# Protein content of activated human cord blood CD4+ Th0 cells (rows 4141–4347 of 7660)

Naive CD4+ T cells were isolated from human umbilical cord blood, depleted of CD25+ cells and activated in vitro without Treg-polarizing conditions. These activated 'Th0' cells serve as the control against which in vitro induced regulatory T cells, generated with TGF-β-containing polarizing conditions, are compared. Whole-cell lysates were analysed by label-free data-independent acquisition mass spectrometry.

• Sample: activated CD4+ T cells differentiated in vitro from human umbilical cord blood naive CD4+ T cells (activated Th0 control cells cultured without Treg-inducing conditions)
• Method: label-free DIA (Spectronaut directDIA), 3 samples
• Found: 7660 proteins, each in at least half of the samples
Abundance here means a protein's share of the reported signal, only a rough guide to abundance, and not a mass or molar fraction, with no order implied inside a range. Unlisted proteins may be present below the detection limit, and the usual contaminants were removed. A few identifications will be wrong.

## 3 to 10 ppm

| symbol | description |
| --- | --- |
| ABCB1 | ATP-dependent translocase ABCB1 |
| ABHD13 | Protein ABHD13 |
| ABI3 | ABI gene family member 3 |
| ABRAXAS1 | BRCA1-A complex subunit Abraxas 1 |
| ADCK1 | AarF domain-containing protein kinase 1 |
| ADNP2 | Activity-dependent neuroprotector homeobox protein 2 |
| AHDC1 | Transcription factor Gibbin |
| AMPD2 | AMP deaminase 2 |
| ANTKMT | Adenine nucleotide translocase lysine N-methyltransferase |
| AP3S1 | AP-3 complex subunit sigma-1 |
| ARID3B | AT-rich interactive domain-containing protein 3B |
| ARL6IP4 | ADP-ribosylation factor-like protein 6-interacting protein 4 |
| ASPH | Aspartyl/asparaginyl beta-hydroxylase |
| ASPM | Abnormal spindle-like microcephaly-associated protein |
| BABAM2 | BRISC and BRCA1-A complex member 2 |
| BID | BH3-interacting domain death agonist |
| BRCA1 | Breast cancer type 1 susceptibility protein |
| BRMS1L | Breast cancer metastasis-suppressor 1-like protein |
| C5orf24 | UPF0461 protein C5orf24 |
| C6orf120 | UPF0669 protein C6orf120 |
| CARHSP1 | Calcium-regulated heat-stable protein 1 |
| CCDC22 | Coiled-coil domain-containing protein 22 |
| CCNL1 | Cyclin-L1 |
| CD27 | CD27 antigen |
| CD53 | Leukocyte surface antigen CD53 |
| CDC123 | Translation initiation factor eIF2 assembly protein |
| CENPH | Centromere protein H |
| CENPQ | Centromere protein Q |
| CENPS | Centromere protein S |
| CENPX | Centromere protein X |
| CEP131 | Centrosomal protein of 131 kDa |
| CEP89 | Centrosomal protein of 89 kDa |
| CERS5 | Ceramide synthase 5 |
| CHCHD1 | Small ribosomal subunit protein mS37 |
| CHIC2 | Cysteine-rich hydrophobic domain-containing protein 2 |
| CHMP1B | Charged multivesicular body protein 1b |
| CHST14 | Carbohydrate sulfotransferase 14 |
| CKLF | Chemokine-like factor |
| CNTRL | Centriolin |
| CNTROB | Centrobin |
| COA1 | Cytochrome c oxidase assembly factor 1 homolog |
| COG4 | Conserved oligomeric Golgi complex subunit 4 |
| COPS5 | COP9 signalosome complex subunit 5 |
| COQ2 | 4-hydroxybenzoate polyprenyltransferase, mitochondrial |
| COQ3 | Ubiquinone biosynthesis O-methyltransferase, mitochondrial |
| CRELD1 | Protein disulfide isomerase CRELD1 |
| CTSZ | Cathepsin Z |
| CYP4V2 | Cytochrome P450 4V2 |
| CYTIP | Cytohesin-interacting protein |
| DAP | Death-associated protein 1 |
| DCAF4 | DDB1- and CUL4-associated factor 4 |
| DHDDS | Dehydrodolichyl diphosphate synthase complex subunit DHDDS |
| DHX58 | ATP-dependent RNA helicase DHX58 |
| DMD | Dystrophin |
| DOK2 | Docking protein 2 |
| DSCC1 | Sister chromatid cohesion protein DCC1 |
| DYM | Dymeclin |
| EEFSEC | Selenocysteine-specific elongation factor |
| EFHD2 | EF-hand domain-containing protein D2 |
| EIF2B1 | Translation initiation factor eIF2B subunit alpha |
| EIF2B2 | Translation initiation factor eIF2B subunit beta |
| ERI1 | 3'-5' exoribonuclease 1 |
| FAM111A | Serine protease FAM111A |
| FAM114A2 | Protein FAM114A2 |
| FBXO7 | F-box only protein 7 |
| FBXW11 | F-box/WD repeat-containing protein 11 |
| GALNT12 | Polypeptide N-acetylgalactosaminyltransferase 12 |
| GALNT6 | Polypeptide N-acetylgalactosaminyltransferase 6 |
| GATA3 | Trans-acting T-cell-specific transcription factor GATA-3 |
| GMDS | GDP-mannose 4,6 dehydratase |
| GOLGA4 | Golgin subfamily A member 4 |
| GON4L | GON-4-like protein |
| GPS2 | G protein pathway suppressor 2 |
| GSS | Glutathione synthetase |
| GTF2F1 | General transcription factor IIF subunit 1 |
| GTF2H1 | General transcription factor IIH subunit 1 |
| GTSE1 | G2 and S phase-expressed protein 1 |
| GUSB | Beta-glucuronidase |
| GZMM | Granzyme M |
| HAUS5 | HAUS augmin-like complex subunit 5 |
| HDHD3 | Haloacid dehalogenase-like hydrolase domain-containing protein 3 |
| HIRIP3 | HIRA-interacting protein 3 |
| HMGB3 | High mobility group protein B3 |
| IFNGR1 | Interferon gamma receptor 1 |
| IKBKB | Inhibitor of nuclear factor kappa-B kinase subunit beta |
| IL2RB | Interleukin-2 receptor subunit beta |
| KAT14 | Cysteine-rich protein 2-binding protein |
| KDM3B | Lysine-specific demethylase 3B |
| KNTC1 | Kinetochore-associated protein 1 |
| LRCH3 | DISP complex protein LRCH3 |
| LRIF1 | Ligand-dependent nuclear receptor-interacting factor 1 |
| LRRN3 | Leucine-rich repeat neuronal protein 3 |
| LSM1 | U6 snRNA-associated Sm-like protein LSm1 |
| LUZP1 | Leucine zipper protein 1 |
| LY9 | T-lymphocyte surface antigen Ly-9 |
| LYPLAL1 | Lysophospholipase-like protein 1 |
| MAD2L1BP | MAD2L1-binding protein |
| MALSU1 | Mitochondrial assembly of ribosomal large subunit protein 1 |
| MANEA | Glycoprotein endo-alpha-1,2-mannosidase |
| MAP2K3 | Dual specificity mitogen-activated protein kinase kinase 3 |
| MAP2K4 | Dual specificity mitogen-activated protein kinase kinase 4 |
| MAP4K1 | Mitogen-activated protein kinase kinase kinase kinase 1 |
| MBD4 | Methyl-CpG-binding domain protein 4 |
| MFGE8 | Lactadherin |
| MFNG | Beta-1,3-N-acetylglucosaminyltransferase manic fringe |
| MFSD6 | Major facilitator superfamily domain-containing protein 6 |
| MGAT4B | Alpha-1,3-mannosyl-glycoprotein 4-beta-N-acetylglucosaminyltransferase B |
| MORC3 | MORC family CW-type zinc finger protein 3 |
| MRC2 | C-type mannose receptor 2 |
| MTERF1 | Transcription termination factor 1, mitochondrial |
| MYOF | Myoferlin |
| MYORG | Myogenesis-regulating glycosidase |
| NAA35 | N-alpha-acetyltransferase 35, NatC auxiliary subunit |
| NEDD1 | Protein NEDD1 |
| NEDD4 | E3 ubiquitin-protein ligase NEDD4 |
| NELFA | Negative elongation factor A |
| NELFE | Negative elongation factor E |
| NFXL1 | NF-X1-type zinc finger protein NFXL1 |
| NT5DC3 | 5'-nucleotidase domain-containing protein 3 |
| NUBP2 | Cytosolic Fe-S cluster assembly factor NUBP2 |
| NUFIP1 | FMR1-interacting protein NUFIP1 |
| OASL | 2'-5'-oligoadenylate synthase-like protein |
| OGFOD3 | 2-oxoglutarate and iron-dependent oxygenase domain-containing protein 3 |
| ORC6 | Origin recognition complex subunit 6 |
| OTUD7B | OTU domain-containing protein 7B |
| PAFAH1B1 | Platelet-activating factor acetylhydrolase IB subunit beta |
| PARP2 | Poly [ADP-ribose] polymerase 2 |
| PATL1 | Protein PAT1 homolog 1 |
| PDCD7 | Programmed cell death protein 7 |
| PHAX | Phosphorylated adapter RNA export protein |
| PHC2 | Polyhomeotic-like protein 2 |
| PIGW | Glucosaminyl-phosphatidylinositol-acyltransferase PIGW |
| PIK3C3 | Phosphatidylinositol 3-kinase catalytic subunit type 3 |
| POLR3C | DNA-directed RNA polymerase III subunit RPC3 |
| POMGNT1 | Protein O-linked-mannose beta-1,2-N-acetylglucosaminyltransferase 1 |
| PPTC7 | Protein phosphatase PTC7 homolog |
| PRKAA1 | 5'-AMP-activated protein kinase catalytic subunit alpha-1 |
| PRKCQ | Protein kinase C theta type |
| PRR12 | Proline-rich protein 12 |
| PTPN11 | Tyrosine-protein phosphatase non-receptor type 11 |
| PUSL1 | tRNA pseudouridine synthase-like 1 |
| RAB2B | Ras-related protein Rab-2B |
| RB1 | Retinoblastoma-associated protein |
| RBM12 | RNA-binding protein 12 |
| RBM38 | RNA-binding protein 38 |
| RELA | Transcription factor p65 |
| RETREG1 | Reticulophagy regulator 1 |
| RGS14 | Regulator of G-protein signaling 14 |
| RLF | Zinc finger protein Rlf |
| RMI1 | RecQ-mediated genome instability protein 1 |
| RNF34 | E3 ubiquitin-protein ligase RNF34 |
| RREB1 | Ras-responsive element-binding protein 1 |
| SAC3D1 | SAC3 domain-containing protein 1 |
| SCARB1 | Scavenger receptor class B member 1 |
| SDF2 | Stromal cell-derived factor 2 |
| SEPTIN2 | Septin-2 |
| SERINC3 | Serine incorporator 3 |
| SERPINB1 | Leukocyte elastase inhibitor |
| SFT2D3 | Vesicle transport protein SFT2C |
| SH2D1A | SH2 domain-containing protein 1A |
| SIGIRR | Single Ig IL-1-related receptor |
| SIN3B | Paired amphipathic helix protein Sin3b |
| SLC9A7 | Sodium/hydrogen exchanger 7 |
| SMG1 | Serine/threonine-protein kinase SMG1 |
| SMIM19 | Small integral membrane protein 19 |
| SNAPIN | SNARE-associated protein Snapin |
| SNX5 | Sorting nexin-5 |
| SPIRE1 | Protein spire homolog 1 |
| SPPL2A | Signal peptide peptidase-like 2A |
| SPPL2B | Signal peptide peptidase-like 2B |
| SPRYD7 | SPRY domain-containing protein 7 |
| STAMBP | STAM-binding protein |
| TAF6L | TAF6-like RNA polymerase II p300/CBP-associated factor-associated factor 65 kDa subunit 6L |
| TAX1BP1 | Tax1-binding protein 1 |
| TEFM | Transcription elongation factor, mitochondrial |
| TGFBR1 | TGF-beta receptor type-1 |
| THEM4 | Acyl-coenzyme A thioesterase THEM4 |
| TIPRL | TIP41-like protein |
| TMEM18 | Transmembrane protein 18 |
| TMEM237 | Transmembrane protein 237 |
| TMLHE | Trimethyllysine dioxygenase, mitochondrial |
| TOM1 | Target of Myb1 membrane trafficking protein |
| TPST2 | Protein-tyrosine sulfotransferase 2 |
| TRAPPC5 | Trafficking protein particle complex subunit 5 |
| TRAT1 | T-cell receptor-associated transmembrane adapter 1 |
| TRIM26 | Tripartite motif-containing protein 26 |
| TRMT1 | tRNA (guanine(26)-N(2))-dimethyltransferase |
| TRMT5 | tRNA (guanine(37)-N(1))-methyltransferase |
| TRUB2 | Pseudouridylate synthase TRUB2, mitochondrial |
| TTC9C | Tetratricopeptide repeat protein 9C |
| TWNK | Twinkle mtDNA helicase |
| TXLNA | Alpha-taxilin |
| UBLCP1 | Ubiquitin-like domain-containing CTD phosphatase 1 |
| UCHL3 | Ubiquitin carboxyl-terminal hydrolase isozyme L3 |
| UIMC1 | BRCA1-A complex subunit RAP80 |
| USP19 | Ubiquitin carboxyl-terminal hydrolase 19 |
| UTRN | Utrophin |
| WDR11 | WD repeat-containing protein 11 |
| XPOT | Exportin-T |
| YIPF6 | Protein YIPF6 |
| YJU2B | Probable splicing factor YJU2B |
| YRDC | Threonylcarbamoyl-AMP synthase |
| ZBTB11 | Zinc finger and BTB domain-containing protein 11 |
| ZBTB2 | Zinc finger and BTB domain-containing protein 2 |
| ZBTB44 | Zinc finger and BTB domain-containing protein 44 |
| ZNF428 | Zinc finger protein 428 |
| ZZZ3 | ZZ-type zinc finger-containing protein 3 |